Uncharacterized protein (SLC35B2) in Gallus gallus

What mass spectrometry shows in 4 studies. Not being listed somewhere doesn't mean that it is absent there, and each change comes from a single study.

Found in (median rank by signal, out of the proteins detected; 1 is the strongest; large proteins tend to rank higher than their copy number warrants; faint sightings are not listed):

- chondrogenic micromass culture: no. 2000 of 5900 (1 study)
- embryonic fibroblasts: no. 1500 of 2300 (1 study)
- brain: no. 4400 of 6300 (1 study)

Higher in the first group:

- day 15 vs day 1 of chondrogenic culture, in chondrogenic micromass cultures from chicken embryonic limb bud chondroprogenitor cells: 5-fold (n=3)
- day 6 vs day 1 of chondrogenic culture, in chondrogenic micromass cultures from chicken embryonic limb bud chondroprogenitor cells: 2.9-fold (n=3)

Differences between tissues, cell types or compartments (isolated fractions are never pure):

- migrasomes (collagen) vs cell body, in Gallus gallus embryo cells: 2-fold higher (n=3)